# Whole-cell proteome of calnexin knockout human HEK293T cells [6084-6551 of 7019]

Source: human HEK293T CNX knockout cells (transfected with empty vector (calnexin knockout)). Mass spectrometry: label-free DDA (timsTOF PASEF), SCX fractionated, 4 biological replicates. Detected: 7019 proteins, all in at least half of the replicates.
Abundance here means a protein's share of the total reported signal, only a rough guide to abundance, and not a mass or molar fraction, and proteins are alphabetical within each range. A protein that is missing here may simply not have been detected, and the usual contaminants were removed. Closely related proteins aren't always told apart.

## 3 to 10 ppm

| gene name | accession |
| --- | --- |
| ABCD4 | O14678 |
| ABHD17A | Q96GS6 |
| ABHD3 | Q8WU67 |
| ABL1 | P00519 |
| ABTB2 | Q8N961 |
| ACBD5 | Q5T8D3 |
| ACBD7 | Q8N6N7 |
| ADAM17 | P78536 |
| ADCK2 | Q7Z695 |
| ADCY3 | O60266 |
| ADIPOR2 | Q86V24 |
| AGO3 | Q9H9G7 |
| ALG12 | Q9BV10 |
| ALG8 | Q9BVK2 |
| ALS2 | Q96Q42 |
| AMMECR1L | Q6DCA0 |
| ANKRD13C | Q8N6S4 |
| ANKRD44 | Q8N8A2 |
| ANKRD49 | Q8WVL7 |
| AP3S2 | P59780 |
| AP5B1 | Q2VPB7 |
| ARFGEF3 | Q5TH69 |
| ARHGAP26 | Q9UNA1 |
| ARHGAP44 | Q17R89 |
| ARHGEF6 | Q15052 |
| ARL6IP4 | Q66PJ3 |
| ARSA | P15289 |
| ARVCF | O00192 |
| ASTE1 | Q2TB18 |
| ATF2 | P15336 |
| ATF3 | P18847 |
| ATP11A | P98196 |
| ATP11B | Q9Y2G3 |
| AUTS2 | Q8WXX7 |
| BBS2 | Q9BXC9 |
| BBS4 | Q96RK4 |
| BCDIN3D | Q7Z5W3 |
| BCORL1 | Q5H9F3 |
| BICRA | Q9NZM4 |
| BRD3 | Q15059 |
| BRD7 | Q9NPI1 |
| BRPF1 | P55201 |
| BTBD1 | Q9H0C5 |
| C11orf68 | Q9H3H3 |
| C1orf43 | Q9BWL3 |
| C2orf69 | Q8N8R5 |
| C6orf89 | Q6UWU4 |
| CABIN1 | Q9Y6J0 |
| CABLES2 | Q9BTV7 |
| CAMKMT | Q7Z624 |
| CAPN15 | O75808 |
| CAPN5 | O15484 |
| CAVIN1 | Q6NZI2 |
| CBX2 | Q14781 |
| CCDC102A | Q96A19 |
| CCDC18 | Q5T9S5 |
| CCDC88C | Q9P219 |
| CCDC90B | Q9GZT6 |
| CCDC91 | Q7Z6B0 |
| CDC6 | Q99741 |
| CDK16 | Q00536 |
| CDK19 | Q9BWU1 |
| CECR2 | Q9BXF3 |
| CENPQ | Q7L2Z9 |
| CEP162 | Q5TB80 |
| CERS6 | Q6ZMG9 |
| CFAP410 | O43822 |
| CHD2 | O14647 |
| CHMP2A | O43633 |
| CHPF | Q8IZ52 |
| CHPF2 | Q9P2E5 |
| CLCN7 | P51798 |
| CLEC16A | Q2KHT3 |
| CLK2 | P49760 |
| CMC2 | Q9NRP2 |
| COA4 | Q9NYJ1 |
| COL2A1 | P02458 |
| COMTD1 | Q86VU5 |
| COP1 | Q8NHY2 |
| CPEB4 | Q17RY0 |
| CPNE2 | Q96FN4 |
| CREB5 | Q02930 |
| CRYBG3 | Q68DQ2 |
| CTDNEP1 | O95476 |
| CTSH | P09668 |
| DAB2 | P98082 |
| DCAF6 | Q58WW2 |
| DCBLD2 | Q96PD2 |
| DDX11 | Q96FC9 |
| DENND1A | Q8TEH3 |
| DGKZ | Q13574 |
| DGLUCY | Q7Z3D6 |
| DHRS13 | Q6UX07 |
| DHX33 | Q9H6R0 |
| DIP2A | Q14689 |
| DLX2/DLX5 | Q07687 |
| DMAC2 | Q9NW81 |
| DMAC2L | Q99766 |
| DNAJB14 | Q8TBM8 |
| DNAJB2 | P25686 |
| DNAJC25 | Q9H1X3 |
| DNMT3A | Q9Y6K1 |
| DOCK9 | Q9BZ29 |
| DOP1B | Q9Y3R5 |
| DPP8 | Q6V1X1 |
| DPY19L1 | Q2PZI1 |
| DSTYK | Q6XUX3 |
| DTNB | O60941 |
| DTWD1 | Q8N5C7 |
| DZIP3 | Q86Y13 |
| E2F6 | O75461 |
| EBF3/EBF1 | Q9H4W6 |
| EFR3A | Q14156 |
| EIF4E2 | O60573 |
| ELP5 | Q8TE02 |
| EME1 | Q96AY2 |
| EMILIN3 | Q9NT22 |
| EML1 | O00423 |
| EML3 | Q32P44 |
| EMSY | Q7Z589 |
| ENTPD5 | O75356 |
| EPHA7 | Q15375 |
| ERAP1 | Q9NZ08 |
| ESRRA | P11474 |
| EURL | Q9NYK6 |
| EVI5 | O60447 |
| EVI5L | Q96CN4 |
| EVL | Q9UI08 |
| EXO1 | Q9UQ84 |
| FAM114A1 | Q8IWE2 |
| FAM171A2 | A8MVW0 |
| FAM193A | P78312 |
| FAM210A | Q96ND0 |
| FAM222B | Q8WU58 |
| FAM83G | A6ND36 |
| FAU | P62861 |
| FBXL20 | Q96IG2 |
| FBXO21 | O94952 |
| FBXO4 | Q9UKT5 |
| FBXO46 | Q6PJ61 |
| FBXO5 | Q9UKT4 |
| FBXW2 | Q9UKT8 |
| FBXW9 | Q5XUX1 |
| FER | P16591 |
| FGD1 | P98174 |
| FLCN | Q8NFG4 |
| FLYWCH1 | Q4VC44 |
| FMNL2 | Q96PY5 |
| FN1 | P02751 |
| FNDC3B | Q53EP0 |
| FOXJ2 | Q9P0K8 |
| FRS2 | Q8WU20 |
| FUT11 | Q495W5 |
| FYN | P06241 |
| FZR1 | Q9UM11 |
| GALNT11 | Q8NCW6 |
| GARRE1 | O15063 |
| GDE1 | Q9NZC3 |
| GGACT | Q9BVM4 |
| GGNBP2 | Q9H3C7 |
| GLI2 | P10070 |
| GNG4 | P50150 |
| GOLGA1 | Q92805 |
| GPAM | Q9HCL2 |
| GPATCH2 | Q9NW75 |
| GPR107 | Q5VW38 |
| GTF2H5 | Q6ZYL4 |
| GTPBP2 | Q9BX10 |
| H6PD | O95479 |
| HACE1 | Q8IYU2 |
| HDAC7 | Q8WUI4 |
| HELZ2 | Q9BYK8 |
| HEXIM2 | Q96MH2 |
| HMGA2 | P52926 |
| HMGN1 | P05114 |
| HOXA5 | P20719 |
| HPCAL4 | Q9UM19 |
| HROB | Q8N3J3 |
| HSBP1 | O75506 |
| IFT43 | Q96FT9 |
| IFT80 | Q9P2H3 |
| INO80B | Q9C086 |
| INPP5F | Q9Y2H2 |
| ITGA1 | P56199 |
| ITPR1 | Q14643 |
| JMJD1C | Q15652 |
| JPH1 | Q9HDC5 |
| KANSL1 | Q7Z3B3 |
| KAT14 | Q9H8E8 |
| KBTBD2 | Q8IY47 |
| KCTD10 | Q9H3F6 |
| KCTD18 | Q6PI47 |
| KCTD21 | Q4G0X4 |
| KDM2A | Q9Y2K7 |
| KIAA1958 | Q8N8K9 |
| KIF20B | Q96Q89 |
| KIF5A | Q12840 |
| KIRREL1 | Q96J84 |
| KLHL12 | Q53G59 |
| KLHL15 | Q96M94 |
| KLHL25 | Q9H0H3 |
| KLHL7 | Q8IXQ5 |
| KLHL9 | Q9P2J3 |
| LACTB | P83111 |
| LENG9 | Q96B70 |
| LIN52 | Q52LA3 |
| LIN7A | O14910 |
| LMBR1 | Q8WVP7 |
| LPCAT4 | Q643R3 |
| LPIN1 | Q14693 |
| LRIG1 | Q96JA1 |
| LYSMD3 | Q7Z3D4 |
| MACIR | Q96GV9 |
| MAD2L2 | Q9UI95 |
| MAN1B1 | Q9UKM7 |
| MAP2K5 | Q13163 |
| MAPKAPK5 | Q8IW41 |
| MARCHF6 | O60337 |
| MARF1 | Q9Y4F3 |
| MAST3 | O60307 |
| MCUB | Q9NWR8 |
| MDC1 | Q14676 |
| MED13L | Q71F56 |
| MEF2D | Q14814 |
| METTL25 | Q8N6Q8 |
| MEX3A | A1L020 |
| MFGE8 | Q08431 |
| MGAT5 | Q09328 |
| MICAL1 | Q8TDZ2 |
| MIEF2 | Q96C03 |
| MIGA1 | Q8NAN2 |
| MINDY4 | Q4G0A6 |
| MINK1 | Q8N4C8 |
| MLX | Q9UH92 |
| MMACHC | Q9Y4U1 |
| MOCS1 | Q9NZB8 |
| MON1A | Q86VX9 |
| MPV17L2 | Q567V2 |
| MRC2 | Q9UBG0 |
| MSMO1 | Q15800 |
| MSRA | Q9UJ68 |
| MTARC2 | Q969Z3 |
| MTCL2 | O94964 |
| MTERF4 | Q7Z6M4 |
| MTFMT | Q96DP5 |
| MTMR4 | Q9NYA4 |
| MYD88 | Q99836 |
| MYO19 | Q96H55 |
| MYO5B | Q9ULV0 |
| MYO5C | Q9NQX4 |
| NADK | O95544 |
| NATD1 | Q8N6N6 |
| NAXD | Q8IW45 |
| NBEAL2 | Q6ZNJ1 |
| NCOA4 | Q13772 |
| NCR3LG1 | Q68D85 |
| NEIL3 | Q8TAT5 |
| NEO1 | Q92859 |
| NET1 | Q7Z628 |
| NID1 | P14543 |
| NKX2-4 | Q9H2Z4 |
| NPAT | Q14207 |
| NPRL3 | Q12980 |
| NRP1 | O14786 |
| NSD3 | Q9BZ95 |
| NUDT3 | O95989 |
| NUDT4 | Q9NZJ9 |
| NUDT6 | P53370 |
| NUDT8 | Q8WV74 |
| OFD1 | O75665 |
| OGFRL1 | Q5TC84 |
| OTUB2 | Q96DC9 |
| OTUD3 | Q5T2D3 |
| PABIR2 | Q7Z309 |
| PAN2 | Q504Q3 |
| PANK1 | Q8TE04 |
| PANK3 | Q9H999 |
| PATJ | Q8NI35 |
| PBLD | P30039 |
| PCGF1 | Q9BSM1 |
| PDE3B | Q13370 |
| PDE5A | O76074 |
| PDSS1 | Q5T2R2 |
| PEX16 | Q9Y5Y5 |
| PEX6 | Q13608 |
| PGAP4 | Q9BRR3 |
| PHC1 | P78364 |
| PHLDB3 | Q6NSJ2 |
| PHLPP2 | Q6ZVD8 |
| PI4K2B | Q8TCG2 |
| PKN3 | Q6P5Z2 |
| PKNOX1 | P55347 |
| PLA2G15 | Q8NCC3 |
| PLCB1 | Q9NQ66 |
| PLCH1 | Q4KWH8 |
| PLEKHA8 | Q96JA3 |
| PLEKHF1 | Q96S99 |
| PLEKHG4 | Q58EX7 |
| PLEKHM2 | Q8IWE5 |
| POLL | Q9UGP5 |
| POMGNT1 | Q8WZA1 |
| PPP1R12C | Q9BZL4 |
| PPP2R3C | Q969Q6 |
| PPTC7 | Q8NI37 |
| PRDM6 | Q9NQX0 |
| PRKACB | P22694 |
| PRKD3 | O94806 |
| PRKG1 | Q13976 |
| PRMT6 | Q96LA8 |
| PSD3 | Q9NYI0 |
| PTAR1 | Q7Z6K3 |
| PTP4A2 | Q12974 |
| PUS3 | Q9BZE2 |
| PUSL1 | Q8N0Z8 |
| PWWP2A | Q96N64 |
| R3HDM4 | Q96D70 |
| RAB11FIP2 | Q7L804 |
| RAB28 | P51157 |
| RAB33B | Q9H082 |
| RAB43 | Q86YS6 |
| RABAC1 | Q9UI14 |
| RAD51D | O75771 |
| RALB | P11234 |
| RAPGEF1 | Q13905 |
| RBM12B | Q8IXT5 |
| RBM19 | Q9Y4C8 |
| RBM38/RBM24 | Q9H0Z9 |
| RBMS2 | Q15434 |
| RDH10 | Q8IZV5 |
| RERE | Q9P2R6 |
| RFXAP | O00287 |
| RHOBTB3 | O94955 |
| RLIM | Q9NVW2 |
| RND3 | P61587 |
| RNF141 | Q8WVD5 |
| RNF168 | Q8IYW5 |
| RNF169 | Q8NCN4 |
| RPUSD1 | Q9UJJ7 |
| RPUSD4 | Q96CM3 |
| RRAGA | Q7L523 |
| RSPRY1 | Q96DX4 |
| RXRA | P19793 |
| RXRB | P28702 |
| SCAPER | Q9BY12 |
| SCARB1 | Q8WTV0 |
| SDCCAG8 | Q86SQ7 |
| SDK2 | Q58EX2 |
| SECISBP2L | Q93073 |
| SELENON | Q9NZV5 |
| SERAC1 | Q96JX3 |
| SERGEF | Q9UGK8 |
| SETD5 | Q9C0A6 |
| SFMBT1 | Q9UHJ3 |
| SFXN5 | Q8TD22 |
| SGO2 | Q562F6 |
| SH2B1 | Q9NRF2 |
| SH2D4A | Q9H788 |
| SH3BGRL2 | Q9UJC5 |
| SH3D19 | Q5HYK7 |
| SH3KBP1 | Q96B97 |
| SHARPIN | Q9H0F6 |
| SIK2 | Q9H0K1 |
| SIPA1 | Q96FS4 |
| SIPA1L2 | Q9P2F8 |
| SLC23A2 | Q9UGH3 |
| SLC25A26 | Q70HW3 |
| SLC25A36 | Q96CQ1 |
| SLC26A11 | Q86WA9 |
| SLC39A10 | Q9ULF5 |
| SMARCA2 | P51531 |
| SMUG1 | Q53HV7 |
| SMURF2 | Q9HAU4 |
| SNCB | Q16143 |
| SNX11 | Q9Y5W9 |
| SNX21 | Q969T3 |
| SNX33 | Q8WV41 |
| SPPL2A | Q8TCT8 |
| SSH3 | Q8TE77 |
| SSX2IP | Q9Y2D8 |
| STARD4 | Q96DR4 |
| STARD5 | Q9NSY2 |
| STAT2 | P52630 |
| STK25 | O00506 |
| STYX | Q8WUJ0 |
| SURF1 | Q15526 |
| SVIL | O95425 |
| SYDE1 | Q6ZW31 |
| SYP | P08247 |
| TAF1/TAF1L | P21675 |
| TAF1B | Q53T94 |
| TAPT1 | Q6NXT6 |
| TATDN2 | Q93075 |
| TBC1D22B | Q9NU19 |
| TBC1D25 | Q3MII6 |
| TBC1D7 | Q9P0N9 |
| TBX1 | O43435 |
| TCF12 | Q99081 |
| TCF3 | P15923 |
| TEAD1 | P28347 |
| TECPR2 | O15040 |
| TET2 | Q6N021 |
| TEX30 | Q5JUR7 |
| TGFB1I1 | O43294 |
| THEMIS2 | Q5TEJ8 |
| TICRR | Q7Z2Z1 |
| TIMM21 | Q9BVV7 |
| TLK1 | Q9UKI8 |
| TMEM131 | Q92545 |
| TMEM237 | Q96Q45 |
| TMEM41A | Q96HV5 |
| TMPPE | Q6ZT21 |
| TNKS2 | Q9H2K2 |
| TOP2B | Q02880 |
| TRAF3 | Q13114 |
| TRAF4 | Q9BUZ4 |
| TRIM2 | Q9C040 |
| TRPS1 | Q9UHF7 |
| TSC22D2 | O75157 |
| TSHZ3 | Q63HK5 |
| TTC14 | Q96N46 |
| TTPAL | Q9BTX7 |
| TUBD1 | Q9UJT1 |
| TUBGCP5 | Q96RT8 |
| TULP3 | O75386 |
| TWNK | Q96RR1 |
| TWSG1 | Q9GZX9 |
| UBE2J2 | Q8N2K1 |
| UBN1 | Q9NPG3 |
| ULBP2/RAET1L/RAET1G | Q9BZM5 |
| USP3 | Q9Y6I4 |
| USP30 | Q70CQ3 |
| USP36 | Q9P275 |
| USP37 | Q86T82 |
| USP40 | Q9NVE5 |
| USP54 | Q70EL1 |
| VANGL2 | Q9ULK5 |
| VPS39 | Q96JC1 |
| VPS54 | Q9P1Q0 |
| WDFY3 | Q8IZQ1 |
| WEE1 | P30291 |
| WHAMM | Q8TF30 |
| WWOX | Q9NZC7 |
| YIF1A | O95070 |
| YTHDC1 | Q96MU7 |
| ZBED4 | O75132 |
| ZBTB1 | Q9Y2K1 |
| ZBTB43 | O43298 |
| ZBTB5 | O15062 |
| ZCCHC12 | Q6PEW1 |
| ZCCHC9 | Q8N567 |
| ZDHHC17 | Q8IUH5 |
| ZEB1 | P37275 |
| ZFP36L1 | Q07352 |
| ZFP64 | Q9NTW7 |
| ZFYVE26 | Q68DK2 |
| ZFYVE9 | O95405 |
| ZKSCAN8 | Q15776 |
| ZNF217 | O75362 |
| ZNF316 | A6NFI3 |
| ZNF362 | Q5T0B9 |
| ZNF451 | Q9Y4E5 |
| ZNF507 | Q8TCN5 |
| ZNF576 | Q9H609 |
| ZNF620 | Q6ZNG0 |
| ZNF724 | A8MTY0 |
| ZNF800 | Q2TB10 |
| ZNRF2 | Q8NHG8 |
| ZSWIM8 | A7E2V4 |